## Aldh4a1 – Delta-1-pyrroline-5-carboxylate dehydrogenase, mitochondrial, Rattus norvegicus

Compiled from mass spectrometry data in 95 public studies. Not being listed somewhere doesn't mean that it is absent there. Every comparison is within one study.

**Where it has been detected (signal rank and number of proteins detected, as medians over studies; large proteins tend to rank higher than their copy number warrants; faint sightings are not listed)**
• kidney tubules; #73 of 5900 (1 study)
• liver; #66 of 3300 (13 studies, middle half 46 to 100)
• primary hepatocytes; #66 of 2200 (1 study)
• glomerulus; #120 of 6200 (1 study)
• kidney; #120 of 4000 (6 studies, 93 to 190)
• liver microtissues; #58 of 880 (1 study)
• R28 cells; #290 of 4200 (1 study)
• NR8383 cells; #420 of 3700 (2 studies, 310 to 530)
• heart left ventricle; #420 of 3300 (5 studies, 300 to 500)
• heart; #340 of 2000 (12 studies, middle half 320 to 400)
• right ventricle; #240 of 1000 (1 study)
• neurointermediate lobe of pituitary; #890 of 7800 (1 study)
• medial prefrontal cortex; #770 of 4500 (1 study)
• cerebellum molecular layer; #850 of 5100 (1 study)
• heart ventricle; #560 of 2100 (1 study)
• NR8383 macrophages; #480 of 1300 (1 study)
• frontal cortex; #1000 of 5800 (2 studies, 970 to 1100)
• muscle; #530 of 1400 (1 study)
• cerebellar white matter; #990 of 4900 (1 study)
• atrial cardiomyocytes; #940 of 4400 (1 study)
• ependymal cells; #500 of 1100 (1 study)
• trigeminal ganglion; #1000 of 4800 (1 study)
• Sertoli cells; #1000 of 4400 (1 study)
• tibialis anterior muscle; #390 of 640 (1 study)
• lateral septum; #960 of 3800 (1 study)
• hippocampus; #1100 of 4600 (8 studies, middle half 960 to 1900)
• skeletal muscle; #850 of 2600 (2 studies, 670 to 1000)
• submandibular gland; #1200 of 4700 (1 study)
• cochlea; #780 of 2000 (1 study)
• cortical neurons; #1000 of 3300 (2 studies)
• cardiomyocytes; #1000 of 3000 (3 studies, 550 to 1700)
• lung; #1300 of 5100 (3 studies, 1200 to 1400)
• brain; #1000 of 2800 (7 studies, 730 to 1700)
• medial amygdala; #1300 of 4500 (1 study)
• prostate; #1200 of 3900 (1 study)
• plantaris muscle; #680 of 1100 (1 study)
• thymus; #1300 of 3800 (1 study)
• visual cortex; #910 of 1900 (1 study)
• neocortex; #1200 of 3300 (1 study)
• bone marrow mesenchymal stromal cells; #1800 of 7300 (1 study)
• nucleus accumbens; #1800 of 5900 (2 studies, 680 to 2900)
• PC12 cells; #1500 of 3700 (2 studies, 1200 to 1800)
• spinal cord; #1800 of 5500 (4 studies, 970 to 3500)
• oligodendrocyte precursor cells; #1500 of 3400 (1 study)
• spleen; #1300 of 2600 (1 study)
• ovary; #1400 of 2400 (1 study)
• cultured neuronal cells; #2600 of 6300 (1 study)
• cardiac fibroblasts; #1900 of 2800 (1 study)
• testis; #2000 of 3100 (3 studies, 1900 to 3300)
• INS-1 cells; #2600 of 5000 (1 study)
• primitive heart tube; #3400 of 7100 (1 study)
• spermatocytes; #2700 of 4300 (1 study)
• heart primordium; #3500 of 7200 (1 study)
• INS-1E cells; #5200 of 10000 (1 study)

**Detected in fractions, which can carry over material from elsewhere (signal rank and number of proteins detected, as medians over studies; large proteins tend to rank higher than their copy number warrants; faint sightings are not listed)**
• outer renal cortex, depleted of abundant proteins; #87 of 1500 (1 study)
• juxtamedullary renal cortex, depleted of abundant proteins; #95 of 1500 (1 study)
• cardiomyocytes, membranes and myofilaments; #240 of 1500 (1 study)
• right ventricle, mitochondria; #360 of 2500 (1 study)
• kidney, mitochondria; #230 of 810 (1 study)
• frontal cortex, synaptosomes; #770 of 6700 (1 study)
• prefrontal cortex, cytosol; #340 of 1200 (2 studies)
• liver, microsomes; #1000 of 5400 (1 study)

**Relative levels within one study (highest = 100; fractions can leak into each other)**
• liver 100, kidney 59, heart 16, skeletal muscle 6, down to testis 1
• kidney 100, skeletal muscle 8, lung 6, testis 2
• fractions of INS-1E cells: membranes 100, whole 38, nucleus 14

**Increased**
• angiotumoroid (tumor cells plus microvascular fragments) vs microvascular fragment spheroid — angiotumoroids of primary rat breast tumor cells co-cultured with adipose-derived microvascular fragments in low-attachment culture vs spheroids of rat adipose-derived microvascular fragments grown in low-attachment culture — 1.6x (n=4)
• Rbm20 knockout vs wild type — ventricular heart tissue of 3-week-old rats — 1.6x (n=8)
• 7-day myotubes vs undifferentiated myoblasts — membrane-enriched fraction of rat L6 myoblast cell line differentiated into myotubes — 1.8x (n=3)

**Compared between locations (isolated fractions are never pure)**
• brain vs liver — Rattus norvegicus — 11x lower (n=3)
• membrane fraction vs total lysate — Rattus norvegicus INS-1E cells — 2x higher (n=3)
• nucleus vs total lysate — Rattus norvegicus INS-1E cells — 2.9x lower (n=3)
• kidney vs lung — Rattus norvegicus — 28x higher (n=8, technical repeats)
• tubules vs glomeruli, after ex vivo perifusion — Rattus norvegicus — 2.5x higher (n=3)
• liver vs brain — Rattus norvegicus — 30x higher (n=8, technical repeats)
• lung vs kidney — Rattus norvegicus — 18x lower (n=4)
• skeletal muscle vs liver, both fresh frozen — Rattus norvegicus — 9.3x lower (n=4)
• skeletal muscle vs heart — Rattus norvegicus — 2.1x lower (n=8, technical repeats)
• leg muscle vs kidney — Rattus norvegicus — 11x lower (n=4)
• testis vs liver, both fresh frozen — Rattus norvegicus — 67x lower (n=4)
• testis vs kidney — Rattus norvegicus — 56x lower (n=4)
• testis vs liver — Rattus norvegicus — 20x lower (n=3)